PF3D7_1011400 (Proteasome subunit beta) in Plasmodium falciparum [Q8IJT1]

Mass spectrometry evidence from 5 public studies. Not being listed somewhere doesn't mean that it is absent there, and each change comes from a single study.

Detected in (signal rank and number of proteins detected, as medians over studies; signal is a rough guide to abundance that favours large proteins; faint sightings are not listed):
* stage V gametocytes; no. 200 of 2300 (1 study)
* asexual blood stage (Plasmodium falciparum with Homo sapiens); no. 550 of 5900 (1 study)
* cultured cells; no. 520 of 3800 (2 studies, 510 to 540)
* cultured cells (Plasmodium falciparum with Homo sapiens); no. 1300 of 2500 (1 study)
* gametocytes; no. 2900 of 4300 (1 study)

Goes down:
* GID2 knockout vs wild type — Plasmodium falciparum parasites in cultured human red blood cells, whole cell lysate — 1.9x (n=5)